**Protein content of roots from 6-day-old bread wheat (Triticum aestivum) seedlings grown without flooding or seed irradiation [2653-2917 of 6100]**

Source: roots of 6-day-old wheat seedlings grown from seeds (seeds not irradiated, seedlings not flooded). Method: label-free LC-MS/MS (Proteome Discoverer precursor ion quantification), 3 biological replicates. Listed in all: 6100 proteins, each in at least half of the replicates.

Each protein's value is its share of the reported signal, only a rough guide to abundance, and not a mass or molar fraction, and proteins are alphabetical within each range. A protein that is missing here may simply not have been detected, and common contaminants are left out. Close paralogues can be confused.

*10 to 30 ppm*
- 1-FEHw3, Fructan 1-exohydrolase w3
- A0A341WWT4, Vacuolar protein sorting-associated protein 29
- A0A3B5Y6E6, GFO_IDH_MocA domain-containing protein
- A0A3B5YUH9, Protein kinase domain-containing protein
- A0A3B5YXC5, DNA ligase
- A0A3B5Z0I8, Uncharacterized protein
- A0A3B5ZSC8, Pentacotripeptide-repeat region of PRORP domain-containing protein
- A0A3B6ARZ3, Usp domain-containing protein
- A0A3B6ATB4, Sex determination protein tasselseed-2
- A0A3B6B0H8, PCI domain-containing protein
- A0A3B6C3M3, LRRNT_2 domain-containing protein
- A0A3B6C3Q7, SEC7 domain-containing protein
- A0A3B6C6Z8, AAI domain-containing protein
- A0A3B6C8Z4, Isocitrate lyase
- A0A3B6CGM0, PLAT domain-containing protein
- A0A3B6DBX3, dTMP kinase
- A0A3B6DFD8, Aldo_ket_red domain-containing protein
- A0A3B6DIP9, FAS1 domain-containing protein
- A0A3B6DJE5, Protein-serine/threonine phosphatase
- A0A3B6EAD2, beta-aspartyl-peptidase
- A0A3B6EL25, Nsp1_C domain-containing protein
- A0A3B6FUY7, Conserved oligomeric Golgi complex subunit 1
- A0A3B6IVA1, Phosphomevalonate kinase
- A0A3B6JKD1, Uncharacterized protein
- A0A3B6KFS2, Ferrochelatase
- A0A3B6KPD7, PRA1 family protein
- A0A3B6LTY1, tRNA 4-demethylwyosine synthase (AdoMet-dependent)
- A0A3B6MMT4, Usp domain-containing protein
- A0A3B6MNY3, Calcineurin B-like protein
- A0A3B6MV72, Epimerase domain-containing protein
- A0A3B6MZF6, Cell differentiation protein rcd1
- A0A3B6NRT5, Fn3_like domain-containing protein
- A0A3B6QGJ4, Aminopeptidase
- A0A3B6SJ53, Protein kinase domain-containing protein
- A0A3B6SJG2, Stromal processing peptidase, chloroplastic
- A0A3B6SK81, Peptidylprolyl isomerase
- A0A3B6TNL7, MINDY_DUB domain-containing protein
- A0A3B6TP00, DUF953 domain-containing protein
- acT3, Putative acyl transferase 3
- ADF7, Actin-depolymerizing factor 7
- CAD, Cinnamyl alcohol dehydrogenase
- CAMPLR22A2D_LOCUS1136, Genome assembly, chromosome: II
- CAMPLR22A2D_LOCUS125, Genome assembly, chromosome: II
- CAMPLR22A2D_LOCUS1346, Genome assembly, chromosome: II
- CAMPLR22A2D_LOCUS2199, Malic enzyme
- CAMPLR22A2D_LOCUS2872, Genome assembly, chromosome: II
- CAMPLR22A2D_LOCUS2968, Thioredoxin-dependent peroxiredoxin
- CAMPLR22A2D_LOCUS3215, Genome assembly, chromosome: II
- CAMPLR22A2D_LOCUS3241, Aldose 1-epimerase
- CAMPLR22A2D_LOCUS5024, Genome assembly, chromosome: II
- CAMPLR22A2D_LOCUS5830, Genome assembly, chromosome: II
- CAMPLR22A2D_LOCUS816, Genome assembly, chromosome: II
- CAMPLR22A2D_LOCUS854, 3-deoxy-8-phosphooctulonate synthase
- CAMPLR22A2D_LOCUS985, Genome assembly, chromosome: II
- COX2, Cytochrome c oxidase subunit 2
- CYP51, Obtusifoliol 14-alpha demethylase
- G3BP, RNA-binding Ras-GAP SH3 binding protein
- gstf1, Glutathione transferase
- HDA6-B, Histone deacetylase
- HGT_1, Hydroquinone glucosyltransferase, putative, expressed
- LIM, Transcription factor LIM
- LOC100415825, SERPIN domain-containing protein
- LOC100682408, Purple acid phosphatase
- LOC123039280, Uncharacterized protein
- LOC123042600, Sulfotransferase
- LOC123043264, Peptidase S54 rhomboid domain-containing protein
- LOC123044017, Uncharacterized protein
- LOC123044388, Glycosyltransferase
- LOC123044615, Large ribosomal subunit protein bL28m
- LOC123045417, Ribosomal_L18_c domain-containing protein
- LOC123045761, Iso_dh domain-containing protein
- LOC123050526, Phenylalanyl-tRNA synthetase beta subunit
- LOC123050695, PCI domain-containing protein
- LOC123051080, Glycosyltransferase N-terminal domain-containing protein
- LOC123051185, Uncharacterized protein
- LOC123053285, 3-hydroxyacyl-CoA dehydrogenase
- LOC123053680, Serine/threonine protein phosphatase 2A regulatory subunit
- LOC123058207, PH domain-containing protein
- LOC123059094, Uncharacterized protein
- LOC123060176, RING-type domain-containing protein
- LOC123061055, Glutaredoxin-dependent peroxiredoxin
- LOC123061334, Carbamoyl-phosphate synthase (glutamine-hydrolyzing)
- LOC123061649, Ribosomal RNA-processing protein 40
- LOC123062147, Protein kinase domain-containing protein
- LOC123062729, RRM domain-containing protein
- LOC123063153, DEK_C domain-containing protein
- LOC123063559, PRISE-like Rossmann-fold domain-containing protein
- LOC123063712, 30S ribosomal protein S17, chloroplastic
- LOC123065866, Epimerase domain-containing protein
- LOC123069929, CXXC motif containing zinc binding protein
- LOC123071321, Rab-GAP TBC domain-containing protein
- LOC123075539, Peptidase A1 domain-containing protein
- LOC123076760, Flavin-containing monooxygenase
- LOC123077142, 4HBT domain-containing protein
- LOC123077632, RNA helicase
- LOC123077842, Trafficking protein particle complex subunit
- LOC123078151, Peroxidase
- LOC123078177, Phosphoribosyl-AMP cyclohydrolase
- LOC123078267, Protein transport protein SEC23
- LOC123079175, Ras-related protein Rab7
- LOC123079488, Amidohydro-rel domain-containing protein
- LOC123080185, RING-type domain-containing protein
- LOC123080208, Fiber protein Fb34
- LOC123085605, S1 motif domain-containing protein
- LOC123086146, CCT-theta
- LOC123086429, Ethanolamine-phosphate cytidylyltransferase
- LOC123088240, Uncharacterized protein
- LOC123089356, Glycosyltransferase
- LOC123090867, NADH dehydrogenase [ubiquinone] iron-sulfur protein 1, mitochondrial
- LOC123090877, Protein kinase domain-containing protein
- LOC123090887, Hydrolase_4 domain-containing protein
- LOC123091256, Protein kinase domain-containing protein
- LOC123091670, KOW domain-containing protein
- LOC123092186, Ribosomal_L18e/L15P domain-containing protein
- LOC123092624, Uncharacterized protein
- LOC123092727, Chorismate synthase
- LOC123093467, Cysteinyl-tRNA synthetase
- LOC123093491, ANK_REP_REGION domain-containing protein
- LOC123093508, AAI domain-containing protein
- LOC123093639, ATP phosphoribosyltransferase
- LOC123094574, Fe2OG dioxygenase domain-containing protein
- LOC123095899, CNH domain-containing protein
- LOC123096508, Obtusifoliol 14-alpha demethylase
- LOC123096679, Clathrin heavy chain
- LOC123097546, EGF_CA domain-containing protein
- LOC123097626, Non-reducing end alpha-L-arabinofuranosidase
- LOC123097746, S1 motif domain-containing protein
- LOC123098066, SEC7 domain-containing protein
- LOC123098121, Purple acid phosphatase
- LOC123098272, Conserved oligomeric Golgi complex subunit 6
- LOC123098521, Annexin
- LOC123098815, anthranilate phosphoribosyltransferase
- LOC123100679, Uncharacterized protein
- LOC123103284, Aspartate--tRNA ligase
- LOC123103347, Trafficking protein particle complex subunit 6B
- LOC123104275, FAS1 domain-containing protein
- LOC123104641, Thioredoxin-like_fold domain-containing protein
- LOC123105269, SERPIN domain-containing protein
- LOC123105290, AP complex subunit sigma
- LOC123106125, Phosphoglycerate mutase family protein
- LOC123110039, Glutamate--cysteine ligase
- LOC123111263, Seryl-tRNA synthetase
- LOC123111978, GOST seven transmembrane domain-containing protein
- LOC123113485, Succinate dehydrogenase [ubiquinone] flavoprotein subunit, mitochondrial
- LOC123117147, Ubiquitin carboxyl-terminal hydrolase
- LOC123117694, Patatin
- LOC123118639, Phospholipid-transporting ATPase
- LOC123120027, Aspartate carbamoyltransferase
- LOC123120406, Beta-galactosidase
- LOC123120443, Cytochrome b5 heme-binding domain-containing protein
- LOC123120543, Phosphoinositide phospholipase C
- LOC123121291, Cysteine desulfurase
- LOC123127609, Glucose-6-phosphate 1-dehydrogenase
- LOC123127713, 3-hydroxyisobutyryl-CoA hydrolase
- LOC123128004, CAAX prenyl protease
- LOC123128104, Methyltransf_11 domain-containing protein
- LOC123128214, Protein kinase domain-containing protein
- LOC123129147, DUF6817 domain-containing protein
- LOC123129156, RPA_C domain-containing protein
- LOC123129551, Pentacotripeptide-repeat region of PRORP domain-containing protein
- LOC123131558, TPR_REGION domain-containing protein
- LOC123132045, Anthranilate phosphoribosyltransferase
- LOC123132205, DUF5311 domain-containing protein
- LOC123133453, Guanosine nucleotide diphosphate dissociation inhibitor
- LOC123134610, Lipocln_cytosolic_FA-bd_dom domain-containing protein
- LOC123136660, Glycine cleavage system H protein
- LOC123137808, Metal-dependent protein hydrolase
- LOC123142923, RuBisCO large subunit-binding protein subunit beta, chloroplastic
- LOC123143764, C2 domain-containing protein
- LOC123143960, Ubiquitin thioesterase OTU1
- LOC123144012, Hydroxymethylbilane synthase
- LOC123144250, SEC7 domain-containing protein
- LOC123144695, Elongation factor Tu
- LOC123144746, Glyoxalase I
- LOC123145042, Tonoplast intrinsic protein
- LOC123145107, WD_REPEATS_REGION domain-containing protein
- LOC123145305, Uncharacterized protein
- LOC123145356, BSD domain-containing protein
- LOC123145553, Peptidylprolyl isomerase
- LOC123145623, NADH:flavin oxidoreductase/NADH oxidase N-terminal domain-containing protein
- LOC123145830, Aa_trans domain-containing protein
- LOC123145937, Ubiquitin
- LOC123145962, Uncharacterized protein
- LOC123146880, 3-ketoacyl-CoA synthase
- LOC123147405, Acetyltransferase component of pyruvate dehydrogenase complex
- LOC123147422, MSP domain-containing protein
- LOC123147857, Reticulon-like protein
- LOC123148597, WHy domain-containing protein
- LOC123148912, DJ-1/PfpI domain-containing protein
- LOC123148968, LIM zinc-binding domain-containing protein
- LOC123149572, Proteasome subunit beta
- LOC123149699, Protein kinase domain-containing protein
- LOC123151879, SGNH hydrolase-type esterase domain-containing protein
- LOC123152628, WD_REPEATS_REGION domain-containing protein
- LOC123154285, RCC1-like domain-containing protein
- LOC123154930, Superoxide dismutase
- LOC123156038, DUF2470 domain-containing protein
- LOC123156787, RRM domain-containing protein
- LOC123156995, Uncharacterized protein
- LOC123157215, NADH:ubiquinone reductase (non-electrogenic)
- LOC123157229, CTLH domain-containing protein
- LOC123157479, J domain-containing protein
- LOC123158545, Transaldolase
- LOC123159734, Alpha-amylase
- LOC123160252, DNA polymerase alpha subunit B
- LOC123162183, Uncharacterized protein
- LOC123164196, Glutaredoxin domain-containing protein
- LOC123164224, YTH domain-containing protein
- LOC123164258, Chitinase
- LOC123164413, Serine/threonine-protein phosphatase 2A 55 kDa regulatory subunit B
- LOC123164781, NADH:ubiquinone reductase (non-electrogenic)
- LOC123165199, Chromo domain-containing protein
- LOC123166482, Cytochrome P450
- LOC123166546, Glycosyltransferase
- LOC123166588, Purple acid phosphatase
- LOC123166671, Stress-response A/B barrel domain-containing protein
- LOC123167004, MlaD domain-containing protein
- LOC123167141, Uncharacterized protein
- LOC123167532, Haloacid dehalogenase-like hydrolase domain-containing protein Sgpp
- LOC123167537, AAI domain-containing protein
- LOC123168678, 4-hydroxy-7-methoxy-3-oxo-3,4-dihydro-2H-1,4-benzoxazin-2-yl glucosidebeta-D-glucosidase
- LOC123169221, Polysacc_synt_4 domain-containing protein
- LOC123176816, GLOBIN domain-containing protein
- LOC123180016, Inorganic diphosphatase
- LOC123180709, Uncharacterized protein
- LOC123181947, GDSL esterase/lipase
- LOC123182709, Glycosyltransferase
- LOC123182790, Choline kinase N-terminal domain-containing protein
- LOC123182860, J domain-containing protein
- LOC123183156, Eukaryotic translation initiation factor 3 subunit D
- LOC123184818, FAD-binding PCMH-type domain-containing protein
- LOC123186929, Peptidyl-prolyl cis-trans isomerase
- LOC123187055, Acetyl-CoA C-acetyltransferase
- LOC123187495, Peroxidase
- LOC123188025, CBS domain-containing protein
- LOC123188137, C2 domain-containing protein
- LOC123188493, PCI domain-containing protein
- LOC123188961, Cysteine proteinase
- LOC123189210, COP9 signalosome complex subunit 8
- LOC123189787, Remorin C-terminal domain-containing protein
- LOC123190357, WEB family protein
- LOC123190614, Uncharacterized protein
- LOC123190669, Uncharacterized protein
- LOC543133, Ammonium transporter
- LOC543186, Ps16 protein
- LOC543268, Aquaporin
- LOC543303, Thioredoxin H-type
- MBP, Putative steroid membrane binding protein
- NCBP, Eukaryotic translation initiation factor NCBP
- OAT-5B, Ornithine aminotransferase
- Prx109-C, Peroxidase
- rab2, Small GTP-binding protein
- rps1, Ribosomal protein
- TRAES_3BF012600030CFD_c1, Dihydroorotase
- TRAES_3BF016200050CFD_c1, Malic enzyme
- TRAES_3BF022100020CFD_c1, Uncharacterized protein
- TRAES_3BF040600070CFD_c1, (bread wheat) hypothetical protein
- TRAES_3BF042100030CFD_c1, AAA domain-containing protein
- TRAES_3BF046100030CFD_c1, Single-stranded DNA binding protein Ssb-like OB fold domain-containing protein
- TRAES_3BF051200060CFD_c1, UBC core domain-containing protein
- TRAES_3BF087300080CFD_c1, Exocyst complex component
- TRAES_3BF104500010CFD_c1, Uncharacterized protein
- TRAES_3BF110700060CFD_c1, Peptide transporter
- UBA2, Ubiquitin-activating enzyme E1 2
- wis1, Putative aldehyde dehydrogenase WIS1